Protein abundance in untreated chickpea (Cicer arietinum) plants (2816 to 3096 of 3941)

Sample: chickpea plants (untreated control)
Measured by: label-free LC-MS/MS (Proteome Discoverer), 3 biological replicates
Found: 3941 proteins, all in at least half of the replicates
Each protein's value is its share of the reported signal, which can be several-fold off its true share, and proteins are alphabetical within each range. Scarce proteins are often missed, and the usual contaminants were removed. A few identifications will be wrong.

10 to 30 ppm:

| Gene name | Protein name |
| --- | --- |
| A0A076KWI1 | Non-specific lipid-transfer protein |
| bgal | Beta-galactosidase |
| est | Putative esterase |
| INR134 | Rab-type small GTP-binding protein |
| LOC101488292 | vacuolar protein sorting-associated protein 9A-like |
| LOC101488374 | red chlorophyll catabolite reductase, chloroplastic |
| LOC101488429 | Probable alanine--tRNA ligase, chloroplastic |
| LOC101488530 | zingipain-2 |
| LOC101488531 | AIG2-like protein D |
| LOC101488541 | coiled-coil-helix-coiled-coil-helix domain-containing protein 10, mitochondrial |
| LOC101488563 | ATP-dependent zinc metalloprotease FTSH 2, chloroplastic |
| LOC101488677 | epsin |
| LOC101488800 | tropinone reductase-like 3 |
| LOC101488862 | sec-independent protein translocase protein TATB, chloroplastic |
| LOC101488994 | Methyltransferase |
| LOC101489036 | Phospholipase D |
| LOC101489081 | TBC1 domain family member 8B-like |
| LOC101489211 | putative transferase At1g60990, chloroplastic |
| LOC101489519 | Ferredoxin |
| LOC101489618 | transcription termination factor MTERF4, chloroplastic |
| LOC101489655 | NAD(P)H dehydrogenase (quinone) |
| LOC101489715 | Peptidylprolyl isomerase |
| LOC101489759 | FACT complex subunit |
| LOC101489789 | translin-associated protein X |
| LOC101489795 | Methyltransferase |
| LOC101489808 | putative BPI/LBP family protein At1g04970 |
| LOC101490162 | ubiquitin-conjugating enzyme E2 28-like |
| LOC101490489 | RNA helicase aquarius |
| LOC101490579 | single-stranded DNA-binding protein WHY2, mitochondrial |
| LOC101490733 | Uncharacterized protein LOC101490733 |
| LOC101490818 | tripeptidyl-peptidase 2-like |
| LOC101490863 | alpha-dioxygenase 1 |
| LOC101491000 | isocitrate dehydrogenase |
| LOC101491023 | protein MON2 homolog isoform X1 |
| LOC101491269 | triose phosphate/phosphate translocator, chloroplastic |
| LOC101491488 | protein OS-9 homolog |
| LOC101491738 | proline-rich receptor-like protein kinase PERK1 |
| LOC101491774 | histone chaperone ASF1B-like |
| LOC101491906 | stress-related protein |
| LOC101491945 | eukaryotic translation initiation factor 4G-like |
| LOC101491969 | nudix hydrolase 26, chloroplastic |
| LOC101492037 | RNA-binding KH domain-containing protein RCF3 isoform X2 |
| LOC101492053 | NAD(P)H dehydrogenase (quinone) |
| LOC101492057 | isoflavone reductase homolog |
| LOC101492091 | Diphthine methyl ester synthase |
| LOC101492149 | Uncharacterized protein LOC101492149 |
| LOC101492467 | beta-glucosidase-like SFR2, chloroplastic |
| LOC101492480 | Chorismate mutase |
| LOC101492506 | heme oxygenase 1, chloroplastic-like isoform X1 |
| LOC101492619 | Uncharacterized protein LOC101492619 isoform X1 |
| LOC101492656 | Uncharacterized protein LOC101492656 |
| LOC101492684 | receptor-like protein kinase HERK 1 |
| LOC101492747 | protein GPR107-like |
| LOC101492759 | myb-like protein X isoform X1 |
| LOC101493102 | PHD finger protein Alfin1 |
| LOC101493192 | Exocyst complex component SEC5 |
| LOC101493204 | protein ECERIFERUM 26-like |
| LOC101493419 | uncharacterized protein LOC101493419 |
| LOC101493457 | Glycosyltransferase |
| LOC101493538 | protein HHL1, chloroplastic |
| LOC101493687 | phototropin-2 |
| LOC101493748 | Uncharacterized protein LOC101493748 |
| LOC101493761 | Serine hydroxymethyltransferase |
| LOC101493811 | Diphthamide synthase |
| LOC101493883 | Uncharacterized protein LOC101493883 |
| LOC101493995 | Sucrose-phosphate synthase |
| LOC101494023 | mitochondrial import inner membrane translocase subunit TIM22-3 |
| LOC101494063 | PTI1-like tyrosine-protein kinase 3 |
| LOC101494140 | Pyridoxal phosphate homeostasis protein |
| LOC101494204 | pirin-like protein 2 |
| LOC101494318 | Peroxin-14 |
| LOC101494411 | Inorganic diphosphatase |
| LOC101494479 | B3 domain-containing protein REM16-like |
| LOC101494480 | Inositol-pentakisphosphate 2-kinase |
| LOC101494665 | Uncharacterized protein LOC101494665 |
| LOC101494787 | LOW QUALITY PROTEIN: uncharacterized protein LOC101494787 |
| LOC101494830 | N-terminal acetyltransferase A complex auxiliary subunit NAA15-like |
| LOC101494873 | eukaryotic peptide chain release factor subunit 1-3 |
| LOC101494886 | RNA-binding protein BRN1 isoform X1 |
| LOC101495385 | probable 26S proteasome non-ATPase regulatory subunit 9 isoform X1 |
| LOC101495577 | ras-related protein RABD1-like |
| LOC101495680 | vacuolar protein sorting-associated protein 20 homolog 2-like |
| LOC101495715 | Peroxidase |
| LOC101495719 | protein TSS isoform X1 |
| LOC101495980 | LRR receptor-like serine/threonine-protein kinase GSO1 |
| LOC101496020 | Uncharacterized protein LOC101496020 |
| LOC101496068 | Uncharacterized protein LOC101496068 isoform X1 |
| LOC101496088 | cysteine-rich repeat secretory protein 3 |
| LOC101496248 | phototropin-1 isoform X1 |
| LOC101496331 | Uncharacterized protein LOC101496331 isoform X1 |
| LOC101496346 | protein NRT1/ PTR FAMILY 8.3 |
| LOC101496624 | Uncharacterized protein LOC101496624 |
| LOC101496886 | COP9 signalosome complex subunit 8 |
| LOC101496938 | phosphatidylinositol transfer protein 3-like |
| LOC101496943 | probable indole-3-pyruvate monooxygenase YUCCA10 |
| LOC101497170 | dnaJ protein ERDJ3B |
| LOC101497398 | Serine C-palmitoyltransferase |
| LOC101497445 | probable ADP-ribosylation factor GTPase-activating protein AGD13 |
| LOC101497535 | protein WVD2-like 5 |
| LOC101497584 | probable mitochondrial saccharopine dehydrogenase-like oxidoreductase At5g39410 |
| LOC101497899 | Methyltransferase |
| LOC101497959 | Calcium-transporting ATPase |
| LOC101498295 | plant UBX domain-containing protein 2 |
| LOC101498404 | CCR4-NOT transcription complex subunit 11 |
| LOC101498470 | cancer-related nucleoside-triphosphatase homolog |
| LOC101498656 | Component of oligomeric Golgi complex 3 |
| LOC101498671 | Uncharacterized protein LOC101498671 |
| LOC101498808 | Glycosyltransferase |
| LOC101499249 | acyl-CoA-binding domain-containing protein 4-like |
| LOC101499312 | trafficking protein particle complex subunit 11 |
| LOC101499451 | aldo-keto reductase family 4 member C9-like |
| LOC101499748 | methionine adenosyltransferase 2 subunit beta isoform X1 |
| LOC101499782 | thioredoxin domain-containing protein 9 homolog |
| LOC101499866 | Uncharacterized protein LOC101499866 |
| LOC101499884 | 2-alkenal reductase (NADP(+)-dependent)-like |
| LOC101500128 | Peptidylprolyl isomerase |
| LOC101500264 | Phosphoenolpyruvate carboxylase |
| LOC101500985 | nudix hydrolase 15, mitochondrial |
| LOC101501105 | TBC1 domain family member 15 |
| LOC101501125 | copper transport protein CCH-like |
| LOC101501168 | remorin-like |
| LOC101501296 | Acyl-coenzyme A oxidase |
| LOC101501316 | beta-glucosidase 46-like |
| LOC101501701 | 14 kDa proline-rich protein DC2.15-like |
| LOC101501714 | protein EXORDIUM-like 2 |
| LOC101501809 | Uncharacterized protein LOC101501809 isoform X1 |
| LOC101501821 | DDB1- and CUL4-associated factor homolog 1 |
| LOC101501867 | acyl-coenzyme A thioesterase 13-like |
| LOC101502205 | Glycerophosphodiester phosphodiesterase |
| LOC101502247 | outer envelope pore protein 21, chloroplastic |
| LOC101502356 | Ribosomal protein |
| LOC101502365 | Protein-serine/threonine phosphatase |
| LOC101502511 | ERAD-associated E3 ubiquitin-protein ligase HRD1B isoform X1 |
| LOC101502528 | S-acyltransferase |
| LOC101502544 | ABC transporter I family member 20 isoform X1 |
| LOC101502785 | probably inactive leucine-rich repeat receptor-like protein kinase IMK2 |
| LOC101502835 | Uncharacterized protein At5g03900, chloroplastic isoform X1 |
| LOC101502880 | protein FREE1 |
| LOC101502896 | ATPase ARSA1-like |
| LOC101503035 | probable protein arginine N-methyltransferase 1.2 |
| LOC101503168 | peptide chain release factor APG3, chloroplastic |
| LOC101503344 | mavicyanin |
| LOC101503348 | probable acyl-activating enzyme 6 |
| LOC101503383 | COP1-interacting protein 7 |
| LOC101503407 | dnaJ homolog subfamily C member 2-like |
| LOC101503525 | Translocation protein SEC62 |
| LOC101503546 | SAICAR synthetase |
| LOC101503619 | importin beta-like SAD2 |
| LOC101503641 | PLAT domain-containing protein 3 |
| LOC101503751 | Uncharacterized protein LOC101503751 isoform X4 |
| LOC101503838 | plant intracellular Ras-group-related LRR protein 9-like |
| LOC101504007 | Prohibitin |
| LOC101504150 | DUF724 domain-containing protein 2 |
| LOC101504235 | thioredoxin H-type-like |
| LOC101504253 | protein NRT1/ PTR FAMILY 4.5-like |
| LOC101504479 | Probable UDP-N-acetylglucosamine--peptide N-acetylglucosaminyltransferase SPINDLY |
| LOC101504754 | UDP-glucose 4-epimerase |
| LOC101504964 | Uncharacterized protein LOC101504964 |
| LOC101505158 | 5'-adenylylsulfate reductase 3, chloroplastic |
| LOC101505249 | ABC transporter G family member 15-like |
| LOC101505295 | calcium-dependent protein kinase 2-like |
| LOC101505364 | trithorax group protein osa |
| LOC101505399 | Molybdopterin molybdenumtransferase |
| LOC101505421 | putative deoxyribonuclease TATDN1 |
| LOC101505459 | guanine nucleotide-binding protein subunit beta-like protein |
| LOC101505484 | Uncharacterized protein LOC101505484 isoform X1 |
| LOC101505490 | sodium/calcium exchanger NCL |
| LOC101505694 | Lactoylglutathione lyase |
| LOC101505726 | mRNA cap-binding protein |
| LOC101505730 | internal alternative NAD(P)H-ubiquinone oxidoreductase A2, mitochondrial-like isoform X1 |
| LOC101505865 | Germin-like protein |
| LOC101506008 | long chain acyl-CoA synthetase 9, chloroplastic-like |
| LOC101506044 | DEAD-box ATP-dependent RNA helicase 22 |
| LOC101506065 | transcription initiation factor TFIID subunit 11 |
| LOC101506176 | CLIP-associated protein-like |
| LOC101506177 | exosome complex component RRP4 homolog |
| LOC101506378 | Uncharacterized protein LOC101506378 |
| LOC101506453 | berberine bridge enzyme-like 13 |
| LOC101506497 | Cysteine synthase |
| LOC101506509 | Uncharacterized protein LOC101506509 isoform X1 |
| LOC101506559 | stress-response A/B barrel domain-containing protein DABB1-like |
| LOC101506567 | ALA-interacting subunit |
| LOC101506595 | 37S ribosomal protein S16, mitochondrial |
| LOC101506757 | Vacuolar protein sorting-associated protein 29 |
| LOC101506864 | tRNA-dihydrouridine(47) synthase |
| LOC101506944 | mRNA-decapping enzyme subunit 2 |
| LOC101506966 | extensin-2-like |
| LOC101506970 | Neutral ceramidase |
| LOC101507029 | probable leucine-rich repeat receptor-like protein kinase IMK3 isoform X1 |
| LOC101507139 | Biotin carboxyl carrier protein of acetyl-CoA carboxylase |
| LOC101507148 | membrane protein of ER body-like protein isoform X1 |
| LOC101507154 | mitochondrial acidic protein MAM33 |
| LOC101507371 | protein MODIFIER OF SNC1 11 |
| LOC101507456 | probable ADP-ribosylation factor GTPase-activating protein AGD8 isoform X1 |
| LOC101507549 | Terpene cyclase/mutase family member |
| LOC101507600 | probable sodium/metabolite cotransporter BASS4, chloroplastic |
| LOC101507687 | Pectinesterase |
| LOC101507712 | peroxisomal 2,4-dienoyl-CoA reductase |
| LOC101507790 | Alpha-mannosidase |
| LOC101507882 | ribosome maturation protein SBDS |
| LOC101508143 | Mannosyl-glycoprotein endo-beta-N-acetylglucosaminidase |
| LOC101508247 | Pectinesterase |
| LOC101508411 | brefeldin A-inhibited guanine nucleotide-exchange protein 2 |
| LOC101508624 | phospholipase A2-alpha-like |
| LOC101508686 | translation initiation factor eIF-2B subunit gamma |
| LOC101508734 | Protein-serine/threonine phosphatase |
| LOC101508990 | Uncharacterized protein LOC101508990 |
| LOC101509064 | Signal peptidase complex subunit 3 |
| LOC101509339 | 1-deoxy-D-xylulose-5-phosphate synthase |
| LOC101509431 | Fatty acyl-CoA reductase |
| LOC101509548 | 4-coumarate--CoA ligase 1-like |
| LOC101509582 | leucine-rich repeat receptor-like tyrosine-protein kinase PXC3 |
| LOC101509771 | WD-40 repeat-containing protein MSI4-like |
| LOC101510142 | Uncharacterized protein LOC101510142 |
| LOC101510330 | thioredoxin-like protein HCF164, chloroplastic |
| LOC101510385 | monosaccharide-sensing protein 2 |
| LOC101510447 | Leucine carboxyl methyltransferase 1 homolog |
| LOC101510527 | Uncharacterized protein LOC101510527 isoform X1 |
| LOC101510562 | probable glycosyltransferase STELLO2 |
| LOC101510658 | ferredoxin C 1, chloroplastic |
| LOC101510668 | probable ADP-ribosylation factor GTPase-activating protein AGD14 isoform X1 |
| LOC101510719 | methionine gamma-lyase-like |
| LOC101510757 | YTH domain-containing protein ECT1-like |
| LOC101510846 | novel plant SNARE 13 |
| LOC101510990 | golgin candidate 1 |
| LOC101511021 | Mitochondrial inner membrane protease ATP23 |
| LOC101511078 | plastidic glucose transporter 4-like |
| LOC101511086 | Peptidyl-prolyl cis-trans isomerase |
| LOC101511208 | Glutathione synthetase |
| LOC101511526 | CLIP-associated protein isoform X1 |
| LOC101511561 | aldehyde oxidase GLOX-like |
| LOC101511782 | Dipeptide epimerase |
| LOC101511829 | Protein HGH1 homolog |
| LOC101511852 | tRNA (guanine-N(7)-)-methyltransferase non-catalytic subunit |
| LOC101511947 | Uncharacterized protein LOC101511947 |
| LOC101511984 | Patatin |
| LOC101511986 | Glycosyltransferase |
| LOC101512038 | Lipoxygenase |
| LOC101512148 | STS14 protein |
| LOC101512222 | ABC transporter F family member 3 |
| LOC101512223 | tetratricopeptide repeat protein 27 homolog |
| LOC101512260 | 54S ribosomal protein L51, mitochondrial-like |
| LOC101512283 | 13-hydroxylupanine O-tigloyltransferase-like isoform X1 |
| LOC101512533 | Anamorsin homolog |
| LOC101512781 | MLP-like protein 423 |
| LOC101512792 | Uncharacterized protein LOC101512792 |
| LOC101512937 | protein ABC transporter 1, mitochondrial |
| LOC101512982 | dnaJ homolog subfamily B member 13-like |
| LOC101513000 | Uncharacterized protein LOC101513000 isoform X1 |
| LOC101513108 | photosynthetic NDH subunit of lumenal location 2, chloroplastic |
| LOC101513134 | Uncharacterized protein LOC101513134 |
| LOC101513261 | myosin-10 |
| LOC101513359 | testis-expressed protein 2-like isoform X2 |
| LOC101513679 | probable aquaporin TIP-type alpha |
| LOC101513999 | Uncharacterized protein LOC101513999 isoform X1 |
| LOC101514138 | protein VAC14 homolog |
| LOC101514539 | GDSL esterase/lipase CPRD49-like |
| LOC101514568 | nuclear pore complex protein NUP1 |
| LOC101514793 | polyadenylate-binding protein RBP47C-like |
| LOC101515009 | exosome complex component RRP45A-like |
| LOC101515061 | ABC transporter G family member 36-like |
| LOC101515148 | Ribose-5-phosphate isomerase |
| LOC101515162 | ubiquitin domain-containing protein DSK2b-like |
| LOC101515168 | ras-related protein RABB1b |
| LOC101515240 | WPP domain-interacting protein 2-like |
| LOC101515303 | Uncharacterized protein LOC101515303 |
| LOC101515377 | Uncharacterized protein LOC101515377 |
| LOC101515416 | Starch synthase, chloroplastic/amyloplastic |
| LOC101515454 | L-ascorbate oxidase homolog |
| LOC101515560 | Uncharacterized protein LOC101515560 |
| LOC101515625 | oxygen-evolving enhancer protein 2, chloroplastic-like |
| LOC101515754 | Component of oligomeric Golgi complex 2 |
| LOC105851053 | glutathione S-transferase T1-like |
| LOC105852155 | phosphomethylpyrimidine synthase, chloroplastic |
| LOC113784808 | Multifunctional fusion protein |
| O49816 | Late embryogenesis abundant protein 1 |
| sr5a | Steroid 5-alpha reductase |
| UGT71S3 | Glycosyltransferase |
| UGT75L8 | Glycosyltransferase |
| UGT85J2 | Glycosyltransferase |
| ycf2 | Protein Ycf2 |